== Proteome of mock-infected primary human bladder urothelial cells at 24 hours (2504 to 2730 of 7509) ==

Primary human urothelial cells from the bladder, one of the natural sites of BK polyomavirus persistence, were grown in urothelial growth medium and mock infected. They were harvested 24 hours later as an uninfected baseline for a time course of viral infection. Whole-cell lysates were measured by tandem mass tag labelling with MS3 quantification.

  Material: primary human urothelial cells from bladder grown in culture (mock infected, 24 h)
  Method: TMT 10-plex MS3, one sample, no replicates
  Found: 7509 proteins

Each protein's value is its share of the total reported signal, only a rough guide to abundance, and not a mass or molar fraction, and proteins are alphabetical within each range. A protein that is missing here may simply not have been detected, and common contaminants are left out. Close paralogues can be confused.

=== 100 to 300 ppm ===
gene,protein_name
AATF,Protein AATF
ADAMTS1,A disintegrin and metalloproteinase with thrombospondin motifs 1
ADIRF,Adipogenesis regulatory factor
AKT2,RAC-beta serine/threonine-protein kinase
AREG,Amphiregulin
ARFIP2,Arfaptin-2
ARHGAP17,Rho GTPase-activating protein 17
ARID1B,AT-rich interactive domain-containing protein 1B
ARMC8,Armadillo repeat-containing protein 8
ATAD2,ATPase family AAA domain-containing protein 2
ATM,Serine-protein kinase ATM
AVEN,Cell death regulator Aven
B3GLCT,"Beta-1,3-glucosyltransferase"
BAZ2A,Bromodomain adjacent to zinc finger domain protein 2A
BCAM,Basal cell adhesion molecule
BCCIP,BRCA2 and CDKN1A-interacting protein
BCL7A,B-cell CLL/lymphoma 7 protein family member A
BYSL,Bystin
CAMK2D,Calcium/calmodulin-dependent protein kinase type II subunit delta
CAMSAP3,Calmodulin-regulated spectrin-associated protein 3
CARS2,"Probable cysteine--tRNA ligase, mitochondrial"
CCDC50,Coiled-coil domain-containing protein 50
CCDC88A,Girdin
CCDC93,Coiled-coil domain-containing protein 93
CDC37L1,Hsp90 co-chaperone Cdc37-like 1
CDC42,Cell division control protein 42 homolog
CDK13,Cyclin-dependent kinase 13
CDYL,Chromodomain Y-like protein
CENPE,Centromere-associated protein E
CHD8,Chromodomain-helicase-DNA-binding protein 8
CHMP1B,Charged multivesicular body protein 1b
CHTF18,Chromosome transmission fidelity protein 18 homolog
CLMN,Calmin
CMTR1,Cap-specific mRNA (nucleoside-2'-O-)-methyltransferase 1
CRAT,Carnitine O-acetyltransferase
CSNK2A1,Casein kinase II subunit alpha
CSNK2B,Casein kinase II subunit beta
CTNNA2,Catenin alpha-2
CTTNBP2NL,CTTNBP2 N-terminal-like protein
CWC27,Spliceosome-associated protein CWC27 homolog
CYB5R4,Cytochrome b5 reductase 4
DDRGK1,DDRGK domain-containing protein 1
DDX55,ATP-dependent RNA helicase DDX55
DENND10,DENN domain-containing protein 10
DERA,Deoxyribose-phosphate aldolase
DHX8,ATP-dependent RNA helicase DHX8
DLGAP5,Disks large-associated protein 5
DNAJB12,DnaJ homolog subfamily B member 12
DNAJC2,DnaJ homolog subfamily C member 2
DOCK9,Dedicator of cytokinesis protein 9
DVL1,Segment polarity protein dishevelled homolog DVL-1
DYSF,Dysferlin
EIF6,Eukaryotic translation initiation factor 6
ELP3,Elongator complex protein 3
EPHX1,Epoxide hydrolase 1
ESRP2,Epithelial splicing regulatory protein 2
FAM50A,Protein FAM50A
FAM83G,Protein FAM83G
FECH,"Ferrochelatase, mitochondrial"
FIP1L1,Pre-mRNA 3'-end-processing factor FIP1
FRMD8,FERM domain-containing protein 8
FTO,Alpha-ketoglutarate-dependent dioxygenase FTO
GCC1,GRIP and coiled-coil domain-containing protein 1
GLE1,mRNA export factor GLE1
GLTP,Glycolipid transfer protein
GM2A,Ganglioside GM2 activator
GNL1,Guanine nucleotide-binding protein-like 1
GPRC5A,Retinoic acid-induced protein 3
GRHL2,Grainyhead-like protein 2 homolog
GRK2,Beta-adrenergic receptor kinase 1
GTF2F1,General transcription factor IIF subunit 1
GTPBP10,GTP-binding protein 10
H1-3,Histone H1.3
HAT1,Histone acetyltransferase type B catalytic subunit
HEBP1,Heme-binding protein 1
IFRD2,Interferon-related developmental regulator 2
IL1RAP,Interleukin-1 receptor accessory protein
INTS9,Integrator complex subunit 9
IRF2BPL,Probable E3 ubiquitin-protein ligase IRF2BPL
IRGQ,Immunity-related GTPase family Q protein
IVD,"Isovaleryl-CoA dehydrogenase, mitochondrial"
JAK1,Tyrosine-protein kinase JAK1
KDM3A,Lysine-specific demethylase 3A
KDM5B,Lysine-specific demethylase 5B
KIF3B,Kinesin-like protein KIF3B
KPNA4,Importin subunit alpha-3
KYAT3,Kynurenine--oxoglutarate transaminase 3
LAMP1,Lysosome-associated membrane glycoprotein 1
LANCL1,Glutathione S-transferase LANCL1
LENG8,Leukocyte receptor cluster member 8
LGALS3BP,Galectin-3-binding protein
LPIN1,Phosphatidate phosphatase LPIN1
LRRC8A,Volume-regulated anion channel subunit LRRC8A
LRWD1,Leucine-rich repeat and WD repeat-containing protein 1
LYN,Tyrosine-protein kinase Lyn
MAP3K20,Mitogen-activated protein kinase kinase kinase 20
MAP4K5,Mitogen-activated protein kinase kinase kinase kinase 5
MEPCE,7SK snRNA methylphosphate capping enzyme
METTL26,Methyltransferase-like 26
MGA,MAX gene-associated protein
MINK1,Misshapen-like kinase 1
MPHOSPH8,M-phase phosphoprotein 8
MPI,Mannose-6-phosphate isomerase
MRPL45,Large ribosomal subunit protein mL45
MRPL46,Large ribosomal subunit protein mL46
MRPL9,Large ribosomal subunit protein bL9m
MRPS15,Small ribosomal subunit protein uS15m
MRPS21,Small ribosomal subunit protein bS21m
MRPS30,Large ribosomal subunit protein mL65
MRPS6,Small ribosomal subunit protein bS6m
MRTFB,Myocardin-related transcription factor B
MTIF3,"Translation initiation factor IF-3, mitochondrial"
NAA35,"N-alpha-acetyltransferase 35, NatC auxiliary subunit"
NAE1,NEDD8-activating enzyme E1 regulatory subunit
NCAPD3,Condensin-2 complex subunit D3
NCBP2,Nuclear cap-binding protein subunit 2
NCOA4,Nuclear receptor coactivator 4
NDC80,Kinetochore protein NDC80 homolog
NDUFB10,NADH dehydrogenase [ubiquinone] 1 beta subcomplex subunit 10
NDUFS2,"NADH dehydrogenase [ubiquinone] iron-sulfur protein 2, mitochondrial"
NDUFV3,"NADH dehydrogenase [ubiquinone] flavoprotein 3, mitochondrial"
NEDD4L,E3 ubiquitin-protein ligase NEDD4-like
NMNAT1,Nicotinamide/nicotinic acid mononucleotide adenylyltransferase 1
NOB1,RNA-binding protein NOB1
NSD3,Histone-lysine N-methyltransferase NSD3
NSUN5,28S rRNA (cytosine-C(5))-methyltransferase
NUSAP1,Nucleolar and spindle-associated protein 1
OBI1,ORC ubiquitin ligase 1
ORC3,Origin recognition complex subunit 3
PACSIN3,Protein kinase C and casein kinase substrate in neurons protein 3
PALS2,Protein PALS2
PARP12,Protein mono-ADP-ribosyltransferase PARP12
PARP9,Protein mono-ADP-ribosyltransferase PARP9
PCNT,Pericentrin
PCSK9,Proprotein convertase subtilisin/kexin type 9
PDCD10,Programmed cell death protein 10
PEX1,Peroxisomal ATPase PEX1
PEX19,Peroxisomal biogenesis factor 19
PHPT1,14 kDa phosphohistidine phosphatase
PLK1,Serine/threonine-protein kinase PLK1
PMS1,PMS1 protein homolog 1
PNISR,Arginine/serine-rich protein PNISR
PNO1,RNA-binding protein PNO1
POFUT1,GDP-fucose protein O-fucosyltransferase 1
PPAT,Amidophosphoribosyltransferase
PPHLN1,Periphilin-1
PPP1R21,Protein phosphatase 1 regulatory subunit 21
PPP2R3A,Serine/threonine-protein phosphatase 2A regulatory subunit B'' subunit alpha
PPWD1,Peptidylprolyl isomerase domain and WD repeat-containing protein 1
PRIMPOL,DNA-directed primase/polymerase protein
PRPSAP1,Phosphoribosyl pyrophosphate synthase-associated protein 1
PSMD10,26S proteasome non-ATPase regulatory subunit 10
PTK6,Protein-tyrosine kinase 6
PWP2,Periodic tryptophan protein 2 homolog
RAB12,Ras-related protein Rab-12
RAB13,Ras-related protein Rab-13
RAB5C,Ras-related protein Rab-5C
RAC2,Ras-related C3 botulinum toxin substrate 2
RALBP1,RalA-binding protein 1
RASA1,Ras GTPase-activating protein 1
REXO4,RNA exonuclease 4
RFC3,Replication factor C subunit 3
RHEB,GTP-binding protein Rheb
RIGI,Antiviral innate immune response receptor RIG-I
RNF25,E3 ubiquitin-protein ligase RNF25
RPA3,Replication protein A 14 kDa subunit
RPP30,Ribonuclease P protein subunit p30
SAAL1,Protein SAAL1
SEPTIN11,Septin-11
SERPINB13,Serpin B13
SFXN1,Sideroflexin-1
SH3BP4,SH3 domain-binding protein 4
SKIC2,Superkiller complex protein 2
SLC12A2,Solute carrier family 12 member 2
SLC27A1,Long-chain fatty acid transport protein 1
SLC38A1,Sodium-coupled neutral amino acid transporter 1
SLC4A1AP,Kanadaptin
SLC9A1,Sodium/hydrogen exchanger 1
SMAP,Small acidic protein
SMC6,Structural maintenance of chromosomes protein 6
SMG6,Telomerase-binding protein EST1A
SNX3,Sorting nexin-3
SPTLC2,Serine palmitoyltransferase 2
SRSF7,Serine/arginine-rich splicing factor 7
STAT5A,Signal transducer and activator of transcription 5A
SUZ12,Polycomb protein SUZ12
TACC3,Transforming acidic coiled-coil-containing protein 3
TAOK2,Serine/threonine-protein kinase TAO2
TATDN1,Putative deoxyribonuclease TATDN1
TBC1D8B,TBC1 domain family member 8B
TECR,Very-long-chain enoyl-CoA reductase
THYN1,Thymocyte nuclear protein 1
TNIP1,TNFAIP3-interacting protein 1
TOR1AIP2,Torsin-1A-interacting protein 2
TRA2B,Transformer-2 protein homolog beta
TRAPPC9,Trafficking protein particle complex subunit 9
TRIM32,E3 ubiquitin-protein ligase TRIM32
TRMT2A,tRNA (uracil-5-)-methyltransferase homolog A
TRMT6,tRNA (adenine(58)-N(1))-methyltransferase non-catalytic subunit TRM6
TTC4,Tetratricopeptide repeat protein 4
TUT4,Terminal uridylyltransferase 4
USP19,Ubiquitin carboxyl-terminal hydrolase 19
VGLL4,Transcription cofactor vestigial-like protein 4
VPS29,Vacuolar protein sorting-associated protein 29
VPS33A,Vacuolar protein sorting-associated protein 33A
VPS39,Vam6/Vps39-like protein
VPS4A,Vacuolar protein sorting-associated protein 4A
WDR12,Ribosome biogenesis protein WDR12
XRCC4,DNA repair protein XRCC4
YARS2,"Tyrosine--tRNA ligase, mitochondrial"
YES1,Tyrosine-protein kinase Yes
ZBTB11,Zinc finger and BTB domain-containing protein 11
ZC3H13,Zinc finger CCCH domain-containing protein 13
ZDHHC13,Palmitoyltransferase ZDHHC13
ZNF207,BUB3-interacting and GLEBS motif-containing protein ZNF207
ZNF326,DBIRD complex subunit ZNF326
ZNF462,Zinc finger protein 462

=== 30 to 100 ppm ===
symbol,description
AJUBA,LIM domain-containing protein ajuba
COPS8,COP9 signalosome complex subunit 8
DDOST,Dolichyl-diphosphooligosaccharide--protein glycosyltransferase 48 kDa subunit
FNBP1L,Formin-binding protein 1-like
MED15,Mediator of RNA polymerase II transcription subunit 15
MICAL1,[F-actin]-monooxygenase MICAL1
SMARCD2,SWI/SNF-related matrix-associated actin-dependent regulator of chromatin subfamily D member 2
STON2,Stonin-2
TBCC,Tubulin-specific chaperone C
WDR46,WD repeat-containing protein 46